Mus musculus Dlg1, Disks large homolog 1 (entries 1 to 184 of 369)

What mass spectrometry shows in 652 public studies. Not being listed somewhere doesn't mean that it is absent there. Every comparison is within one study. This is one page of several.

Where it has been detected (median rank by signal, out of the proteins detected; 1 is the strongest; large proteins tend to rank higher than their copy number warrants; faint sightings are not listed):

cardiac outflow tract  no. 270 of 6200 (1 study)
hepatoma cells  no. 500 of 8600 (1 study)
frontal cortex  no. 450 of 4200 (3 studies, 370 to 880)
glomeruli  no. 750 of 9700 (1 study)
kidney glomerulus  no. 710 of 8800 (1 study)
MH22a cells  no. 610 of 6300 (1 study)
podocytes  no. 600 of 5500 (2 studies, 500 to 710)
cortical astrocytes  no. 680 of 6500 (1 study)
dentate gyrus  no. 590 of 4700 (1 study)
cerebral cortex  no. 600 of 4500 (15 studies, middle half 470 to 850)
forebrain  no. 640 of 4700 (2 studies, 620 to 670)
striatum  no. 650 of 4700 (11 studies, middle half 550 to 720)
intestinal epithelial cells  no. 810 of 7300 (1 study)
colon epithelium (Mus musculus with Citrobacter rodentium)  no. 780 of 6300 (1 study)
midbrain  no. 730 of 5100 (1 study)
thalamus  no. 740 of 5200 (2 studies, 700 to 770)
prefrontal cortex  no. 760 of 5100 (3 studies, 430 to 770)
lung fibroblasts  no. 900 of 7100 (1 study)
cerebellum  no. 720 of 4500 (10 studies, middle half 520 to 890)
brain  no. 740 of 4700 (46 studies, middle half 510 to 940)
corpus callosum  no. 790 of 5100 (2 studies, 740 to 830)
hypothalamus  no. 710 of 3900 (9 studies, middle half 600 to 890)
cortex  no. 670 of 3400 (4 studies, 460 to 1100)
skin fibroblasts  no. 870 of 5400 (1 study)
cecal submucosal edema  no. 550 of 2100 (1 study)
kidney tubules  no. 970 of 6100 (2 studies, 950 to 980)
KP-1 cells  no. 750 of 3600 (1 study)
cortical thymic epithelial cells  no. 690 of 2900 (1 study)
spermatocytes  no. 1100 of 7000 (1 study)
hippocampus  no. 880 of 4200 (43 studies, middle half 680 to 1100)
adipose tissue  no. 1200 of 6500 (1 study)
nucleus pulposus  no. 940 of 4300 (1 study)
motor cortex  no. 670 of 2100 (1 study)
mesangial cells  no. 870 of 3500 (1 study)
heart left ventricle  no. 1100 of 5000 (3 studies, 810 to 1400)
pericytes  no. 1100 of 5000 (1 study)
large intestine  no. 1300 of 7300 (1 study)
Purkinje cells  no. 770 of 2600 (1 study)
alveolar type 2 cells  no. 930 of 3700 (1 study)
medial prefrontal cortex  no. 750 of 2400 (1 study)
orthotopic ovarian tumor  no. 470 of 930 (1 study)
MEF cells  no. 1100 of 5100 (1 study)
circle of Willis  no. 980 of 4000 (1 study)
KPK cells  no. 940 of 3700 (1 study)
immortalized macrophages  no. 1100 of 4900 (1 study)
brain endothelial cells  no. 1000 of 4300 (5 studies, 890 to 1600)
intestine  no. 1200 of 6000 (4 studies, 780 to 2000)
kidney  no. 1100 of 5100 (25 studies, middle half 1000 to 1400)
LM3 cells  no. 1200 of 5800 (1 study)
cerebral microvessels  no. 770 of 2300 (1 study)
embryo head  no. 1400 of 7400 (1 study)
kidney medullary cells  no. 1100 of 4200 (1 study)
Y1 cells  no. 980 of 3400 (1 study)
glomerulus  no. 1100 of 4200 (5 studies, 850 to 1400)
fibroblasts  no. 1300 of 6400 (2 studies, 740 to 2000)
cultured hippocampal neurons  no. 1100 of 4400 (1 study)
left ventricle  no. 1200 of 4800 (5 studies, 1000 to 1900)
right ventricle  no. 1200 of 4900 (3 studies, 1000 to 1800)
ML-1 cells  no. 1500 of 7000 (1 study)
lung  no. 1300 of 5400 (18 studies, middle half 1000 to 1900)
colon epithelial cells  no. 1200 of 4700 (5 studies, 760 to 1700)
neural retina  no. 1400 of 6200 (2 studies, 1300 to 1500)
posterior presomitic mesoderm  no. 1600 of 7400 (1 study)
B16-F10 cells  no. 1600 of 7400 (1 study)
pancreas  no. 1600 of 7400 (2 studies, 1400 to 1800)
jejunum  no. 1400 of 5400 (3 studies, 1300 to 2200)
suprachiasmatic nucleus  no. 720 of 1500 (1 study)
nucleus accumbens  no. 780 of 1700 (4 studies, 730 to 850)
sublingual gland  no. 1200 of 3900 (1 study)
CLU177 cells  no. 1200 of 4100 (1 study)
caudate putamen  no. 740 of 1500 (1 study)
submandibular gland  no. 1200 of 3900 (1 study)
lung tumor  no. 1500 of 5500 (1 study)
C2C12 cells  no. 1700 of 7200 (1 study)
brown adipose tissue  no. 1400 of 4700 (8 studies, middle half 1200 to 1500)
visceral adipose tissue  no. 1600 of 6300 (2 studies, 1500 to 1800)
stomach  no. 1800 of 7700 (3 studies, 1300 to 1900)
retinal progenitor cells  no. 1400 of 4700 (1 study)
small intestine epithelium  no. 1300 of 4200 (2 studies, 1100 to 1600)
ventral mesencephalon  no. 800 of 1500 (1 study)
anterior presomitic mesoderm  no. 1800 of 7500 (1 study)
right atrium  no. 1500 of 5500 (2 studies, 1400 to 1700)
E0771 cells  no. 1600 of 6000 (1 study)
induced regulatory T cells  no. 1300 of 3800 (1 study)
hepatocytes  no. 1500 of 5300 (4 studies, 910 to 1900)
medial forebrain bundle  no. 830 of 1500 (1 study)
cortico-hippocampal neurons  no. 1300 of 3800 (1 study)
Hepa 1-6 cells  no. 1900 of 7800 (1 study)
retina  no. 1300 of 3800 (14 studies, middle half 1100 to 1500)
liver  no. 1600 of 5100 (75 studies, middle half 1200 to 1900)
tendon  no. 1200 of 3000 (2 studies, 400 to 2000)
ovary  no. 1800 of 6900 (2 studies, 1400 to 2200)
gonadal adipose tissue  no. 1800 of 6400 (1 study)
Paneth cells (Mus musculus with Salmonella enterica)  no. 1500 of 4600 (1 study)
mIMCD-3 cells  no. 1600 of 5100 (2 studies, 1400 to 1700)
spinal cord  no. 1300 of 3300 (5 studies, 890 to 1800)
epididymal white adipose tissue  no. 1600 of 5500 (4 studies, 370 to 2100)
astrocytes  no. 1800 of 6800 (2 studies, 1500 to 2200)
GT1-7 cells  no. 1400 of 3700 (1 study)
left atrium  no. 1600 of 5300 (2 studies, 1500 to 1800)
NIH-3T3 cells  no. 1600 of 5300 (6 studies, 930 to 1900)
pancreatic epithelial cells  no. 1600 of 5400 (1 study)
gastric epithelial cells  no. 1500 of 4400 (1 study)
somites  no. 2000 of 7500 (1 study)
Paneth cells  no. 1500 of 4600 (1 study)
pancreatic islets  no. 1900 of 7200 (4 studies, 1800 to 2100)
lacrimal gland  no. 870 of 1500 (1 study)
primary hepatocytes  no. 1600 of 4900 (2 studies, 1400 to 1900)
iKras PDAC cells  no. 1600 of 5100 (1 study)
small intestine  no. 1800 of 6000 (2 studies, 1700 to 1900)
tenocytes  no. 1800 of 6200 (1 study)
spleen  no. 2000 of 7500 (9 studies, middle half 1900 to 2600)
subcutaneous white adipose tissue  no. 1800 of 6100 (3 studies, 330 to 3400)
brainstem  no. 1600 of 5000 (2 studies, 1400 to 1900)
skin  no. 1700 of 5400 (2 studies, 1500 to 2000)
diaphragm  no. 1800 of 6100 (1 study)
distal colon  no. 1800 of 6000 (1 study)
back skin dermis  no. 1000 of 1900 (1 study)
gastruloids  no. 1700 of 5000 (1 study)
muscle  no. 1400 of 3500 (2 studies, 1200 to 1600)
mixed forebrain culture  no. 1400 of 3300 (1 study)
pluripotent stem cells  no. 2000 of 7000 (1 study)
cardiomyocytes  no. 1800 of 5800 (2 studies, 1100 to 2600)
lymph node T cells  no. 2000 of 7000 (1 study)
ventral tegmental area  no. 1400 of 3200 (1 study)
embryonic fibroblasts  no. 1800 of 5300 (24 studies, middle half 1500 to 1900)
heart  no. 1600 of 4300 (24 studies, middle half 1400 to 1900)
aorta  no. 1600 of 4400 (3 studies, 1300 to 1800)
subcutaneous adipose tissue  no. 2000 of 6200 (2 studies, 1800 to 2000)
neural stem cells  no. 2000 of 6000 (2 studies, 1900 to 2000)
thoracic aorta  no. 2200 of 7900 (1 study)
CGR8 cells  no. 2000 of 6000 (1 study)
MIN6 cells  no. 1900 of 5600 (2 studies, 1800 to 2000)
pancreatic cancer cells  no. 2200 of 7100 (1 study)
proximal colon  no. 2000 of 5900 (1 study)
embryonic stem cells  no. 1800 of 5000 (24 studies, middle half 1600 to 2000)
Ba/F3 cells  no. 1900 of 5300 (2 studies, 1400 to 2400)
Th17 cells  no. 2000 of 6000 (1 study)
kidney cortex  no. 1100 of 1800 (1 study)
sciatic nerve  no. 1900 of 5500 (6 studies, 1400 to 2100)
embryo  no. 2000 of 5700 (1 study)
cecum  no. 1700 of 4200 (1 study)
colon  no. 1600 of 3900 (9 studies, middle half 1500 to 1800)
forebrain excitatory neurons  no. 1800 of 4700 (1 study)
abscess interface (Mus musculus with Staphylococcus aureus)  no. 1200 of 2200 (1 study)
head  no. 2000 of 5800 (1 study)
hippocampal neurons  no. 2300 of 7300 (2 studies, 1500 to 3000)
LLC cells  no. 2000 of 5500 (1 study)
liver sinusoidal endothelial cells  no. 2100 of 6500 (1 study)
lung adenocarcinoma cells  no. 2000 of 5500 (1 study)
intestinal crypts  no. 1600 of 3800 (2 studies, 1200 to 2100)
back skin  no. 1600 of 3600 (1 study)
cancer-associated fibroblasts  no. 2000 of 5500 (1 study)
bone marrow inflammatory monocytes  no. 2200 of 6700 (1 study)
NSC-34 cells  no. 2200 of 6300 (1 study)
pancreatic cancer organoids  no. 2000 of 5100 (1 study)
ear dermis  no. 1200 of 2000 (1 study)
paw skin  no. 2300 of 6900 (2 studies, 2100 to 2500)
blastocyst  no. 1800 of 4400 (3 studies, 1300 to 2300)
small cell lung cancer cells  no. 2100 of 5700 (1 study)
thymus  no. 2500 of 7800 (3 studies, 1500 to 2800)
mammary tumor cells  no. 1400 of 2700 (1 study)
heart infarct border zone  no. 1500 of 2900 (1 study)
ileum  no. 2200 of 6100 (1 study)
liver endothelial cells  no. 1800 of 4100 (1 study)
kidney (Mus musculus with Mouse kidney parvovirus)  no. 1300 of 2100 (1 study)
calvarial osteoblasts  no. 2000 of 4800 (1 study)
reprogrammed hepatocytes  no. 1800 of 3800 (1 study)
3T3-L1 adipocytes  no. 1600 of 3000 (1 study)
intestinal organoids  no. 2000 of 4600 (3 studies, 1500 to 2500)
blood progenitor cells  no. 2700 of 8300 (1 study)
gonadal white adipocytes  no. 2500 of 7600 (1 study)
dorsal root ganglion  no. 2600 of 7900 (3 studies, 920 to 3000)
N9 microglia  no. 2400 of 6300 (1 study)
bone marrow-derived macrophages  no. 2300 of 6200 (6 studies, 1400 to 3600)
AML12 cells  no. 1900 of 4100 (3 studies, 1000 to 2300)
glomerular endothelial cells  no. 1900 of 4000 (1 study)
embryonic cerebral cortex  no. 2400 of 6200 (2 studies, 2200 to 2600)
MutuDC cells  no. 2500 of 6400 (1 study)
spinal cord neural stem cells  no. 2300 of 5400 (1 study)
neocortex  no. 2200 of 5100 (1 study)
activated CD4+ T cells  no. 2200 of 4600 (2 studies, 1800 to 2500)
colon (Mus musculus with Citrobacter rodentium)  no. 2200 of 4700 (1 study)
tail tendon  no. 1500 of 2300 (1 study)